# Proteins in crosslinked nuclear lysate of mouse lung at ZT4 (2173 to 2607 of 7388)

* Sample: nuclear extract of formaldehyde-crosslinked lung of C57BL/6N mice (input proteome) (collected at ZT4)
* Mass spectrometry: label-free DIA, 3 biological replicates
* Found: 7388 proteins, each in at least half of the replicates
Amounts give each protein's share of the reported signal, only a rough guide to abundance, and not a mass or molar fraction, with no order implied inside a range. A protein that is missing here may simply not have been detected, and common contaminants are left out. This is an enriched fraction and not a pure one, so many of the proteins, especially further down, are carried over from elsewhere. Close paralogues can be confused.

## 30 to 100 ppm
Gene name,Name,Annotated in
Aak1,AP2-associated protein kinase 1,cell membrane and membrane
Aarsd1,Alanyl-tRNA editing protein Aarsd1,cytoplasm
Abce1,ATP-binding cassette sub-family E member 1,cytoplasm and mitochondrion
Abhd12,Lysophosphatidylserine lipase ABHD12,endoplasmic reticulum and mitochondrion
Abi3bp,ABI family member 3 binding protein,
Ablim3,Actin-binding LIM protein 3,cytoplasm
Acad9,"Complex I assembly factor ACAD9, mitochondrial",mitochondrion
Acbd3,Golgi resident protein GCP60,Golgi and mitochondrion
Adam10,Disintegrin and metalloproteinase domain-containing protein 10,cell membrane and Golgi
Adam17,Disintegrin and metalloproteinase domain-containing protein 17,cell membrane and secreted
Adgre5,Adhesion G protein-coupled receptor E5,cell membrane and secreted
Adipoq,Adiponectin,secreted
Agl,Glycogen debranching enzyme,
Amdhd2,N-acetylglucosamine-6-phosphate deacetylase,
Anxa9,Annexin A9,
Aox3,Aldehyde oxidase 3,cytoplasm
Apc2,Adenomatous polyposis coli protein 2,cytoplasm and cytoskeleton
Apex1,DNA repair nuclease/redox regulator APEX1,nucleus and nucleolus
Arap1,"Arf-GAP with Rho-GAP domain, ANK repeat and PH domain-containing protein 1",cytoplasm and Golgi
Arfgap1,ADP-ribosylation factor GTPase-activating protein 1,cytoplasm and Golgi
Arid1a,AT-rich interactive domain-containing protein 1A,nucleus
Arih1,E3 ubiquitin-protein ligase ARIH1,cytoplasm and nucleus
Arl8b,ADP-ribosylation factor-like protein 8B,late endosome membrane and lysosome
Armc6,Armadillo repeat-containing protein 6,
Atad1,Outer mitochondrial transmembrane helix translocase,mitochondrion and peroxisome
Atg7,Ubiquitin-like modifier-activating enzyme ATG7,cytoplasm and preautophagosomal structure
Atl2,Atlastin-2,endoplasmic reticulum
Atp5mc2,"ATP synthase F(0) complex subunit C2, mitochondrial",mitochondrion
Atp5pf,"ATP synthase peripheral stalk subunit F6, mitochondrial",mitochondrion
Atp6v1g1,V-type proton ATPase subunit G 1,apical cell membrane
Atxn2l,Ataxin-2-like protein,membrane and cytoplasm
Aup1,Lipid droplet-regulating VLDL assembly factor AUP1,endoplasmic reticulum and lipid droplet
Azgp1,Zinc-alpha-2-glycoprotein,secreted
Bag1,BAG family molecular chaperone regulator 1,nucleus and cytoplasm
Bag5,BAG family molecular chaperone regulator 5,
Baiap2l1,BAR/IMD domain-containing adapter protein 2-like 1,cytoplasm and cytoskeleton
Bax,Apoptosis regulator BAX,mitochondrion and cytoplasm
Bckdk,Branched-chain alpha-ketoacid dehydrogenase kinase,mitochondrion
Bet1,BET1 homolog,endoplasmic reticulum and Golgi
Bicd2,Protein bicaudal D homolog 2,Golgi and cytoplasm
Bloc1s4,Biogenesis of lysosome-related organelles complex 1 subunit 4,cytoplasm
Bnip2,BCL2/adenovirus E1B 19 kDa protein-interacting protein 2,cytoplasm and perinuclear region
Bub3,Mitotic checkpoint protein BUB3,nucleus and chromosome
Bzw1,eIF5-mimic protein 2,
Casp8,Caspase-8,cytoplasm and nucleus
Cbr4,3-oxoacyl-[acyl-carrier-protein] reductase,mitochondrion
Ccar1,Cell division cycle and apoptosis regulator protein 1,cytoplasm and perinuclear region
Ccdc22,Coiled-coil domain-containing protein 22,endosome and cytoplasm
Ccdc90b,"Coiled-coil domain-containing protein 90B, mitochondrial",mitochondrion
Cd177,CD177 antigen,cell membrane
Cd84,SLAM family member 5,cell membrane
Cdc37,Hsp90 co-chaperone Cdc37,cytoplasm
Cdc42ep2,Cdc42 effector protein 2,endomembrane system and cytoplasm
Cdk5,Cyclin-dependent kinase 5,nucleus and cytoplasm
Cdkn1b,Cyclin-dependent kinase inhibitor 1B,nucleus and cytoplasm
Celf2,CUGBP Elav-like family member 2,nucleus and cytoplasm
Cep170b,Centrosomal protein of 170 kDa protein B,cytoplasm and cytoskeleton
Cfap45,Cilia- and flagella-associated protein 45,cytoplasm and cytoskeleton
Ciapin1,Anamorsin,cytoplasm and nucleus
Cisd3,"CDGSH iron-sulfur domain-containing protein 3, mitochondrial",mitochondrion
Cmbl,Carboxymethylenebutenolidase homolog,cytoplasm and cytosol
Cntnap4,Contactin-associated protein-like 4,presynaptic cell membrane
Col12a1,Collagen alpha-1(XII) chain,secreted and extracellular space
Commd2,COMM domain-containing protein 2,cytoplasm
Commd3,COMM domain-containing protein 3,cytoplasm and nucleus
Commd9,COMM domain-containing protein 9,nucleus and cytoplasmic vesicle
Comt,Catechol O-methyltransferase,cytoplasm and cell membrane
Cops6,COP9 signalosome complex subunit 6,cytoplasm and nucleus
Coro7,Coronin-7,Golgi and cytoplasmic vesicle
Cpm,Carboxypeptidase M,cell membrane
Cpn2,Carboxypeptidase N subunit 2,secreted
Crlf3,Cytokine receptor-like factor 3,cytoplasm
Cryz,Quinone oxidoreductase,cytoplasm
Cse1l,Exportin-2,cytoplasm and nucleus
Csk,Tyrosine-protein kinase CSK,cytoplasm and cell membrane
Csnk1d,Casein kinase I isoform delta,cytoplasm and nucleus
Csnk2a2,Casein kinase II subunit alpha',nucleus and cytoplasm
Csrp3,Cysteine and glycine-rich protein 3,nucleus and cytoplasm
Ctcf,Transcriptional repressor CTCF,nucleus and nucleoplasm
Ctps1,CTP synthase 1,cytoplasm and cytosol
Cttnbp2nl,CTTNBP2 N-terminal-like protein,cell projection and lamellipodium
Cul1,Cullin-1,
Daam1,Disheveled-associated activator of morphogenesis 1,cytoplasm and cytoskeleton
Dab2,Disabled homolog 2,cytoplasmic vesicle and clathrin-coated vesicle membrane
Dapk2,Death-associated protein kinase 2,cytoplasm and cytoplasmic vesicle
Dcakd,Dephospho-CoA kinase domain-containing protein,
Dctn4,Dynactin subunit 4,cytoplasm and cytoskeleton
Dctn5,Dynactin subunit 5,cytoplasm and cytoskeleton
Ddx39a,ATP-dependent RNA helicase DDX39A,nucleus and cytoplasm
Ddx42,ATP-dependent RNA helicase DDX42,cytoplasm and nucleus
Dglucy,"D-glutamate cyclase, mitochondrial",mitochondrion
Dhrs11,Dehydrogenase/reductase SDR family member 11,secreted
Dnaja4,DnaJ homolog subfamily A member 4,membrane
Dnajc1,DnaJ homolog subfamily C member 1,endoplasmic reticulum and nucleus
Dnajc11,DnaJ homolog subfamily C member 11,mitochondrion
Dnajc5,DnaJ homolog subfamily C member 5,cytoplasm and cytosol
Dnajc9,DnaJ homolog subfamily C member 9,nucleus and cytoplasm
Dock6,Dedicator of cytokinesis protein 6,cytoplasm and perinuclear region
Dtx3l,E3 ubiquitin-protein ligase DTX3L,cytoplasm and nucleus
Dus3l,tRNA-dihydrouridine(47) synthase [NAD(P)(+)]-like,
Dynlt1,Dynein light chain Tctex-type 1,Golgi and cytoplasm
Ebp,"3-beta-hydroxysteroid-Delta(8),Delta(7)-isomerase",endoplasmic reticulum and nucleus
Eepd1,Endonuclease/exonuclease/phosphatase family domain-containing protein 1,
Eif2a,Eukaryotic translation initiation factor 2A,
Eif2b2,Translation initiation factor eIF2B subunit beta,cytoplasm and cytosol
Elane,Neutrophil elastase,
Emc8,ER membrane protein complex subunit 8,endoplasmic reticulum
Epx,Eosinophil peroxidase,cytoplasmic granule
Ergic3,Endoplasmic reticulum-Golgi intermediate compartment protein 3,endoplasmic reticulum and Golgi
Erp29,Endoplasmic reticulum resident protein 29,endoplasmic reticulum and melanosome
Exoc2,Exocyst complex component 2,midbody and midbody ring
Exoc7,Exocyst complex component 7,cytoplasm and cytosol
Exosc4,Exosome complex component RRP41,cytoplasm and nucleus
Fahd1,"Oxaloacetate tautomerase FAHD1, mitochondrial",mitochondrion and cytoplasm
Fam114a1,Protein Noxp20,cytoplasm
Fam114a2,Protein FAM114A2,
Fam50a,Protein FAM50A,nucleus
Fetub,Fetuin-B,secreted
Fkbp5,Peptidyl-prolyl cis-trans isomerase FKBP5,cytoplasm and nucleus
Flrt3,Leucine-rich repeat transmembrane protein FLRT3,cell membrane and presynaptic cell membrane
Fmo5,Flavin-containing monooxygenase 5,microsome membrane and endoplasmic reticulum
Gak,Cyclin-G-associated kinase,cytoplasm and perinuclear region
Galk2,N-acetylgalactosamine kinase,
Galnt2,Polypeptide N-acetylgalactosaminyltransferase 2,Golgi and secreted
Gatd1,Glutamine amidotransferase-like class 1 domain-containing protein 1,secreted and early endosome
Gbe1,"1,4-alpha-glucan-branching enzyme",
Gbp2,Guanylate-binding protein 2,cytoplasmic vesicle membrane and Golgi
Gbp6,Guanylate-binding protein 6,cytoplasmic vesicle
Gbp7,Guanylate-binding protein 7,cytoplasmic vesicle membrane
Gfpt1,Glutamine--fructose-6-phosphate aminotransferase [isomerizing] 1,
Gga1,ADP-ribosylation factor-binding protein GGA1,Golgi and endosome membrane
Gmppb,Mannose-1-phosphate guanylyltransferase catalytic subunit beta,cytoplasm
Gnai3,Guanine nucleotide-binding protein G(i) subunit alpha-3,cytoplasm and cell membrane
Golga2,Golgin subfamily A member 2,Golgi and endoplasmic reticulum
Gpc4,Glypican-4,cell membrane and secreted
Gpd1l,Glycerol-3-phosphate dehydrogenase 1-like protein,cytoplasm
Gpd2,"Glycerol-3-phosphate dehydrogenase, mitochondrial",mitochondrion
Gphn,Gephyrin,postsynaptic cell membrane and cell membrane
Gps1,COP9 signalosome complex subunit 1,cytoplasm and nucleus
Gsk3a,Glycogen synthase kinase-3 alpha,
Gsr,"Glutathione reductase, mitochondrial",mitochondrion and cytoplasm
Gtpbp1,GTP-binding protein 1,cytoplasm
Gzma,Granzyme A,secreted and cytoplasmic granule
H2-Eb1,"H-2 class II histocompatibility antigen, E-B beta chain",membrane
Hacd3,Very-long-chain (3R)-3-hydroxyacyl-CoA dehydratase 3,endoplasmic reticulum
Hbb-y,Hemoglobin subunit epsilon-Y2,
Hmbs,Porphobilinogen deaminase,cytoplasm and cytosol
Hmgb3,High mobility group protein B3,nucleus and chromosome
Hmgcl,"Hydroxymethylglutaryl-CoA lyase, mitochondrial",mitochondrion and peroxisome
Hmgn1,Non-histone chromosomal protein HMG-14,nucleus and cytoplasm
Hp,Haptoglobin,secreted
Hras,GTPase HRas,cell membrane and Golgi
Hs1bp3,HCLS1-binding protein 3,
Hscb,Iron-sulfur cluster co-chaperone protein HscB,cytoplasm and mitochondrion
Hsd17b12,Very-long-chain 3-oxoacyl-CoA reductase,endoplasmic reticulum
Hsd17b8,(3R)-3-hydroxyacyl-CoA dehydrogenase,mitochondrion
Hsdl2,Hydroxysteroid dehydrogenase-like protein 2,peroxisome and mitochondrion
Hspb2,Heat shock protein beta-2,cytoplasm and nucleus
Iars1,"Isoleucine--tRNA ligase, cytoplasmic",cytoplasm and cytosol
Ide,Insulin-degrading enzyme,cytoplasm and cytosol
Ifi204,Interferon-activable protein 204,nucleus and nucleolus
Ift20,Intraflagellar transport protein 20 homolog,Golgi and cytoplasm
Ift22,Intraflagellar transport protein 22 homolog,cell projection and cilium
Igf2r,Cation-independent mannose-6-phosphate receptor,Golgi and endosome membrane
Ighg2b,Immunoglobulin heavy constant gamma 2B,cell membrane and secreted
Inpp5a,Inositol polyphosphate-5-phosphatase A,cell membrane and cell projection
Inpp5b,"Type II inositol 1,4,5-trisphosphate 5-phosphatase",cytoplasm and cytosol
Inpp5d,"Phosphatidylinositol 3,4,5-trisphosphate 5-phosphatase 1",cytoplasm and cell membrane
Ipo7,Importin-7,cytoplasm and nucleus
Isg20,Interferon-stimulated gene 20 kDa protein,nucleus and nucleolus
Itgb4,Integrin beta-4,cell membrane and cell junction
Itpr2,"Inositol 1,4,5-trisphosphate-gated calcium channel ITPR2",endoplasmic reticulum and cytoplasmic vesicle
Kank4,KN motif and ankyrin repeat domain-containing protein 4,cytoplasm
Kdsr,3-ketodihydrosphingosine reductase,endoplasmic reticulum
Kif13b,Kinesin family member 13B,
Kif2a,Kinesin-like protein KIF2A,cytoplasm and cytoskeleton
Lactb2,Endoribonuclease LACTB2,mitochondrion
Lama1,Laminin subunit alpha-1,secreted and extracellular space
Lars1,"Leucine--tRNA ligase, cytoplasmic",cytoplasm
Lcn2,Neutrophil gelatinase-associated lipocalin,secreted and cytoplasmic granule lumen
Lgals3bp,Galectin-3-binding protein,secreted and extracellular space
Lifr,Leukemia inhibitory factor receptor,cell membrane and secreted
Limd2,LIM domain-containing protein 2,cytoplasm and nucleus
Lims2,LIM and senescent cell antigen-like-containing domain protein 2,cell junction and focal adhesion
Lipe,Hormone-sensitive lipase,cell membrane and membrane
Lix1l,LIX1-like protein,
Lmf2,Lipase maturation factor 2,endoplasmic reticulum
Lnpep,Leucyl-cystinyl aminopeptidase,cell membrane and endomembrane system
Loxl1,Lysyl oxidase homolog 1,secreted and extracellular space
Lrrc1,Leucine-rich repeat-containing protein 1,cytoplasm and membrane
Lrrc57,Leucine-rich repeat-containing protein 57,membrane
Lrrn4,Leucine-rich repeat neuronal protein 4,membrane
Lsm1,U6 snRNA-associated Sm-like protein LSm1,cytoplasm and p-body
Lsp1,Lymphocyte-specific protein 1,cell membrane
Man1c1,"alpha-1,2-Mannosidase",
Map1lc3b,Microtubule-associated protein 1 light chain 3 beta,cytoplasmic vesicle and autophagosome membrane
Map2k4,Dual specificity mitogen-activated protein kinase kinase 4,cytoplasm and nucleus
Map3k3,Mitogen-activated protein kinase kinase kinase 3,
Map7,Ensconsin,cytoplasm and perinuclear region
Mapre3,Microtubule-associated protein RP/EB family member 3,cytoplasm and cytoskeleton
Mat2b,Methionine adenosyltransferase 2 subunit beta,
Mbd2,Methyl-CpG-binding domain protein 2,nucleus and chromosome
Mcee,"Methylmalonyl-CoA epimerase, mitochondrial",mitochondrion
Mcm6,DNA replication licensing factor MCM6,nucleus and chromosome
Mdp1,Magnesium-dependent phosphatase 1,
Mettl26,Methyltransferase-like 26,
Mfap1a/Mfap1b,Microfibrillar-associated protein 1A,nucleus
Mfge8,Lactadherin,membrane and secreted
Mia3,Transport and Golgi organization protein 1 homolog,endoplasmic reticulum
Mlec,Malectin,endoplasmic reticulum
Mob1b,MOB kinase activator 1B,cytoplasm and nucleus
Mospd2,Motile sperm domain-containing protein 2,endoplasmic reticulum
Mpdz,Multiple PDZ domain protein,cell membrane and apical cell membrane
Mpp7,MAGUK p55 subfamily member 7,membrane and lateral cell membrane
Mpst,3-mercaptopyruvate sulfurtransferase,cytoplasm and mitochondrion
Mrpl50,Large ribosomal subunit protein mL50,mitochondrion
Mrps6,Small ribosomal subunit protein bS6m,mitochondrion
Mtfr1l,Mitochondrial fission regulator 1-like,mitochondrion
Mtrex,Exosome RNA helicase MTR4,nucleus and nucleoplasm
Mtx1,Metaxin-1,mitochondrion
Mtx2,Metaxin-2,mitochondrion
Myg1,MYG1 exonuclease,nucleus and nucleoplasm
Myl6b,Myosin light chain 6B,
Myo5c,Myosin VC,
Myoz3,Myozenin-3,cytoplasm and myofibril
Naa50,N-alpha-acetyltransferase 50,cytoplasm and nucleus
Naxe,NAD(P)H-hydrate epimerase,mitochondrion and secreted
Nck2,Cytoplasmic protein NCK2,cytoplasm and endoplasmic reticulum
Nckap5,NCK-associated protein 5,
Ncln,BOS complex subunit NCLN,endoplasmic reticulum
Ndufa10,"NADH dehydrogenase [ubiquinone] 1 alpha subcomplex subunit 10, mitochondrial",mitochondrion
Ndufa9,"NADH dehydrogenase [ubiquinone] 1 alpha subcomplex subunit 9, mitochondrial",mitochondrion
Ndufb5,"NADH dehydrogenase [ubiquinone] 1 beta subcomplex subunit 5, mitochondrial",mitochondrion
Ndufb6,NADH dehydrogenase [ubiquinone] 1 beta subcomplex subunit 6,mitochondrion
Ndufb8,"NADH dehydrogenase [ubiquinone] 1 beta subcomplex subunit 8, mitochondrial",mitochondrion
Nelfa,Negative elongation factor A,nucleus
Nfs1,Cysteine desulfurase,mitochondrion
Nme3,Nucleoside diphosphate kinase 3,mitochondrion and cytoplasm
Nmt1,Glycylpeptide N-tetradecanoyltransferase 1,cytoplasm and cytosol
Nop53,Ribosome biogenesis protein NOP53,nucleus and nucleolus
Nqo1,NAD(P)H dehydrogenase [quinone] 1,cytoplasm and cytosol
Nsun2,RNA cytosine C(5)-methyltransferase NSUN2,nucleus and nucleolus
Nub1,NEDD8 ultimate buster 1,nucleus
Nudt16,U8 snoRNA-decapping enzyme,nucleus and nucleolus
Nudt5,ADP-sugar pyrophosphatase,nucleus
Nup133,Nuclear pore complex protein Nup133,nucleus and nuclear pore complex
Nup205,"Isoform of B9EJ54, Nucleoporin 205",
Nup37,Nucleoporin Nup37,chromosome and centromere
Nup93,Nuclear pore complex protein Nup93,nucleus and nuclear pore complex
Ogt,UDP-N-acetylglucosamine--peptide N-acetylglucosaminyltransferase 110 kDa subunit,cytoplasm and nucleus
Oxsr1,Serine/threonine-protein kinase OSR1,cytoplasm
P2rx4,P2X purinoceptor 4,cell membrane and lysosome
P4ha2,Prolyl 4-hydroxylase subunit alpha-2,endoplasmic reticulum
Pacs1,Phosphofurin acidic cluster sorting protein 1,Golgi
Papss2,Bifunctional 3'-phosphoadenosine 5'-phosphosulfate synthase 2,
Pard3,Partitioning defective 3 homolog,cytoplasm and endomembrane system
Pcbd1,Pterin-4-alpha-carbinolamine dehydratase,cytoplasm and nucleus
Pdhx,"Pyruvate dehydrogenase protein X component, mitochondrial",mitochondrion
Pdlim7,PDZ and LIM domain protein 7,cytoplasm and cytoskeleton
Pdp1,"[Pyruvate dehydrogenase [acetyl-transferring]]-phosphatase 1, mitochondrial",mitochondrion
Pdzd11,PDZ domain-containing protein 11,cytoplasm and cell junction
Peak1,Inactive tyrosine-protein kinase PEAK1,cytoplasm and cytoskeleton
Pef1,Peflin,cytoplasm and endoplasmic reticulum
Pex19,Peroxisomal biogenesis factor 19,cytoplasm and peroxisome
Pfkp,"ATP-dependent 6-phosphofructokinase, platelet type",cytoplasm
Pgam5,"Serine/threonine-protein phosphatase PGAM5, mitochondrial",mitochondrion
Pgp,Glycerol-3-phosphate phosphatase,
Phactr4,Phosphatase and actin regulator 4,cytoplasm and cell projection
Phc2,Polyhomeotic-like protein 2,nucleus
Phf3,PHD finger protein 3,
Pi4ka,Phosphatidylinositol 4-kinase alpha,cytoplasm and cell membrane
Pip4k2a,Phosphatidylinositol 5-phosphate 4-kinase type-2 alpha,cell membrane and nucleus
Pitrm1,"Presequence protease, mitochondrial",mitochondrion
Plaur,Urokinase plasminogen activator surface receptor,cell membrane and secreted
Plekha7,Pleckstrin homology domain-containing family A member 7,cell junction and adherens junction
Plin1,Perilipin-1,endoplasmic reticulum and lipid droplet
Plod3,Multifunctional procollagen lysine hydroxylase and glycosyltransferase LH3,rough endoplasmic reticulum and endoplasmic reticulum
Plxna1,Plexin-A1,cell membrane
Pnn,Pinin,nucleus and cell junction
Ppa1,Inorganic pyrophosphatase,cytoplasm
Ppic,Peptidyl-prolyl cis-trans isomerase C,cytoplasm
Ppie,Peptidyl-prolyl cis-trans isomerase E,nucleus
Ppm1b,Protein phosphatase 1B,cytoplasm and cytosol
Ppp1r7,Protein phosphatase 1 regulatory subunit 7,nucleus
Ppp2r5c,Serine/threonine-protein phosphatase 2A 56 kDa regulatory subunit gamma isoform,nucleus and chromosome
Ppp4r2,Serine/threonine-protein phosphatase 4 regulatory subunit 2,cytoplasm and cytoskeleton
Ppp5c,Serine/threonine-protein phosphatase 5,nucleus and cytoplasm
Preb,Guanine nucleotide-exchange factor SEC12,endoplasmic reticulum and nucleus
Prg2,Bone marrow proteoglycan,secreted
Prkcd,Protein kinase C delta type,cytoplasm and perinuclear region
Pros1,Vitamin K-dependent protein S,secreted
Prpf8,Pre-mRNA-processing-splicing factor 8,nucleus
Prpsap1,Phosphoribosyl pyrophosphate synthase-associated protein 1,
Prtn3,Myeloblastin,lysosome and secreted
Prune1,Exopolyphosphatase PRUNE1,cytoplasm and nucleus
Psma2,Proteasome subunit alpha type-2,cytoplasm and nucleus
Psmd3,26S proteasome non-ATPase regulatory subunit 3,
Ptpn12,Tyrosine-protein phosphatase non-receptor type 12,cytoplasm and cell junction
Ptprc,Receptor-type tyrosine-protein phosphatase C,cell membrane and membrane raft
Pycard,Apoptosis-associated speck-like protein containing a CARD,cytoplasm and inflammasome
Rab18,Ras-related protein Rab-18,endoplasmic reticulum and Golgi
Rab27b,Ras-related protein Rab-27B,membrane and late endosome
Rab35,Ras-related protein Rab-35,cell membrane and membrane
Rab5b,Ras-related protein Rab-5B,cell membrane and early endosome membrane
Rab8a,Ras-related protein Rab-8A,cell membrane and Golgi
Rab8b,Ras-related protein Rab-8B,cell membrane and cytoplasmic vesicle
Rabep2,Rab GTPase-binding effector protein 2,cytoplasm and early endosome
Rabif,Guanine nucleotide exchange factor MSS4,
Rad21,Double-strand-break repair protein rad21 homolog,nucleus and chromosome
Rae1,mRNA export factor,cytoplasm and nucleus
Rangap1,Ran GTPase-activating protein 1,cytoplasm and nucleus
Raph1,Ras association (RalGDS/AF-6) and pleckstrin homology domains 1,
Rbbp6,E3 ubiquitin-protein ligase RBBP6,nucleus and nucleolus
Rbm10,RNA-binding protein 10,nucleus
Rbpms2,RNA-binding protein with multiple splicing 2,cytoplasm and nucleus
Rcc1,Regulator of chromosome condensation,nucleus and chromosome
Rcn3,Reticulocalbin-3,endoplasmic reticulum
Rfk,Riboflavin kinase,cytoplasm
Rhob,Rho-related GTP-binding protein RhoB,late endosome membrane and cell membrane
Rhoc,Rho-related GTP-binding protein RhoC,cell membrane and cleavage furrow
Ring1,E3 ubiquitin-protein ligase RING1,nucleus
Ripk1,Receptor-interacting serine/threonine-protein kinase 1,cytoplasm and cell membrane
Rmdn3,Regulator of microtubule dynamics protein 3,mitochondrion and cytoplasm
Rnase4,Ribonuclease 4,secreted
Rnps1,RNA-binding protein with serine-rich domain 1,nucleus and cytoplasm
Rp2,Protein XRP2,cell membrane and cell projection
Rpgrip1l,Protein fantom,cytoplasm and cytoskeleton
Rpl13a,Large ribosomal subunit protein uL13,cytoplasm
Rwdd1,RWD domain-containing protein 1,
Scap,Sterol regulatory element-binding protein cleavage-activating protein,endoplasmic reticulum and Golgi
Sec11c,Signal peptidase complex catalytic subunit SEC11C,endoplasmic reticulum
Sec14l1,SEC14-like protein 1,cytoplasm and Golgi
Sec23ip,SEC23-interacting protein,cytoplasmic vesicle and copii-coated vesicle membrane
Sec24d,"Sec24 related gene family, member D (S. cerevisiae)",
Sec61b,Protein transport protein Sec61 subunit beta,endoplasmic reticulum
Sec63,Translocation protein SEC63 homolog,endoplasmic reticulum
Selenos,Selenoprotein S,endoplasmic reticulum and cytoplasm
Septin10,Septin-10,cytoplasm and cytoskeleton
Septin6,Septin-6,cytoplasm and cytoskeleton
Serpina1b,Alpha-1-antitrypsin 1-2,secreted
Serping1,Plasma protease C1 inhibitor,secreted
Sh3bgrl,Adapter Sh3bgrl,cytoplasm and cytosol
Shroom3,Protein Shroom3,cell junction and adherens junction
Sipa1,Signal-induced proliferation-associated protein 1,nucleus and cytoplasm
Skap2,Src kinase-associated phosphoprotein 2,cytoplasm
Slc25a3,Solute carrier family 25 member 3,mitochondrion
Slc6a14,Sodium- and chloride-dependent neutral and basic amino acid transporter B(0+),membrane and apical cell membrane
Smap2,Stromal membrane-associated protein 2,cytoplasm
Smarca2,SWI/SNF-related matrix-associated actin-dependent regulator of chromatin subfamily A member 2,nucleus
Smarca5,SWI/SNF-related matrix-associated actin-dependent regulator of chromatin subfamily A member 5,nucleus and chromosome
Sms,Spermine synthase,
Snca,Alpha-synuclein,cytoplasm and membrane
Snw1,SNW domain-containing protein 1,nucleus
Soat1,Sterol O-acyltransferase 1,endoplasmic reticulum
Son,Protein SON,nucleus
Spag9,C-Jun-amino-terminal kinase-interacting protein 4,cytoplasm and perinuclear region
Sptlc1,Serine palmitoyltransferase 1,endoplasmic reticulum
Src,Proto-oncogene tyrosine-protein kinase Src,cell membrane and mitochondrion
Srm,Spermidine synthase,
Srp9,Signal recognition particle 9 kDa protein,cytoplasm
Stim2,Stromal interaction molecule 2,endoplasmic reticulum
Stk38,Serine/threonine-protein kinase 38,nucleus and cytoplasm
Stxbp3,Syntaxin-binding protein 3,cytoplasm and cytosol
Sub1,Activated RNA polymerase II transcriptional coactivator p15,nucleus
Suclg2,"Succinate--CoA ligase [GDP-forming] subunit beta, mitochondrial",mitochondrion
Sult1a1,Sulfotransferase 1A1,cytoplasm
Syk,Tyrosine-protein kinase SYK,cell membrane and cytoplasm
Synpo2,Synaptopodin-2,nucleus and cytoplasm
Tacc1,Transforming acidic coiled-coil-containing protein 1,cytoplasm and nucleus
Taco1,Translational activator of cytochrome c oxidase 1,mitochondrion
Taf15,"TAF15 RNA polymerase II, TATA box binding protein (TBP)-associated factor",
Taok1,Serine/threonine-protein kinase TAO1,cytoplasm
Tap2,Antigen peptide transporter 2,endoplasmic reticulum
Tars1,"Threonine--tRNA ligase 1, cytoplasmic",cytoplasm
Tcf7l2,Transcription factor 7-like 2,nucleus and pml body
Tek,Angiopoietin-1 receptor,cell membrane and cell junction
Tfg,TFG protein,
Thop1,Thimet oligopeptidase,cytoplasm
Thyn1,Thymocyte nuclear protein 1,nucleus
Timm8a1,Mitochondrial import inner membrane translocase subunit Tim8 A,mitochondrion
Timp3,Metalloproteinase inhibitor 3,secreted and extracellular space
Tm9sf4,Transmembrane 9 superfamily member 4,membrane and Golgi
Tma7,Translation machinery-associated protein 7,
Tnpo1,Transportin-1,cytoplasm and nucleus
Tom1l2,TOM1-like protein 2,
Top2b,DNA topoisomerase 2-beta,nucleus and nucleolus
Tor1aip2,Torsin-1A-interacting protein 2,endoplasmic reticulum and nucleus
Tor1b,Torsin-1B,endoplasmic reticulum and nucleus
Tor3a,Torsin-3A,cytoplasm and endoplasmic reticulum
Tra2a,Transformer-2 protein homolog alpha,nucleus
Trappc12,Trafficking protein particle complex subunit 12,endoplasmic reticulum and nucleus
Trappc3,Trafficking protein particle complex subunit 3,Golgi and endoplasmic reticulum
Trim25,E3 ubiquitin/ISG15 ligase TRIM25,cytoplasm and stress granule
Trim65,E3 ubiquitin-protein ligase TRIM65,cytoplasm
Trim72,Tripartite motif-containing protein 72,cell membrane and sarcolemma
Tsfm,"Elongation factor Ts, mitochondrial",mitochondrion
Tsg101,Tumor susceptibility gene 101 protein,cytoplasm and early endosome membrane
Tspan8,Tetraspanin-8,cell membrane
Ttc38,Tetratricopeptide repeat protein 38,
Ttc7b,Tetratricopeptide repeat protein 7B,cytoplasm and cytosol
Ttr,Transthyretin,secreted
U2surp,U2 snRNP-associated SURP motif-containing protein,nucleus
Uaca,Uveal autoantigen with coiled-coil domains and ankyrin repeats,nucleus and cytoplasm
Ube2g1,Ubiquitin-conjugating enzyme E2 G1,
Ube2k,Ubiquitin-conjugating enzyme E2 K,cytoplasm
Ube2v1,Ubiquitin-conjugating enzyme E2 variant 1,nucleus
Ube3a,Ubiquitin-protein ligase E3A,cytoplasm and nucleus
Ubl3,Ubiquitin-like protein 3,cell membrane
Ubl4a,Ubiquitin-like protein 4A,cytoplasm and cytosol
Ubqln2,Ubiquilin-2,cytoplasm and nucleus
Ubr2,E3 ubiquitin-protein ligase UBR2,nucleus and chromosome
Uchl1,Ubiquitin carboxyl-terminal hydrolase isozyme L1,cytoplasm and endoplasmic reticulum
Uchl3,Ubiquitin carboxyl-terminal hydrolase isozyme L3,cytoplasm
Uchl5,Ubiquitin carboxyl-terminal hydrolase isozyme L5,cytoplasm and nucleus
Unc119b,Protein unc-119 homolog B,cell projection and cilium
Usp14,Ubiquitin carboxyl-terminal hydrolase 14,cytoplasm and cell membrane
Usp30,Ubiquitin carboxyl-terminal hydrolase 30,mitochondrion
Usp4,Ubiquitin carboxyl-terminal hydrolase 4,cytoplasm and nucleus
Usp7,Ubiquitin carboxyl-terminal hydrolase 7,nucleus and cytoplasm
Vcam1,Vascular cell adhesion protein 1,cell membrane and secreted
Vps13a,Intermembrane lipid transfer protein VPS13A,mitochondrion and endoplasmic reticulum
Vsnl1,Visinin-like protein 1,
Vta1,Vacuolar protein sorting-associated protein VTA1 homolog,cytoplasm and endosome membrane
Vwa8,von Willebrand factor A domain-containing protein 8,mitochondrion
Washc2,WASH complex subunit 2,early endosome membrane and cell membrane
Wdfy1,WD repeat and FYVE domain-containing protein 1,early endosome
Wdr13,WD repeat-containing protein 13,nucleus
Wdr18,WD repeat-containing protein 18,nucleus and nucleolus
Ybx3,Y-box-binding protein 3,cytoplasm and nucleus
Ythdf3,YTH domain-containing family protein 3,cytoplasm and cytosol
Zc3h4,Zinc finger CCCH domain-containing protein 4,chromosome
Zc3hav1,Zinc finger CCCH-type antiviral protein 1,cytoplasm and nucleus
Zcchc8,Zinc finger CCHC domain-containing protein 8,nucleus and nucleoplasm
Zmpste24,CAAX prenyl protease 1 homolog,endoplasmic reticulum and nucleus
Znf22,Zinc finger protein 22,nucleus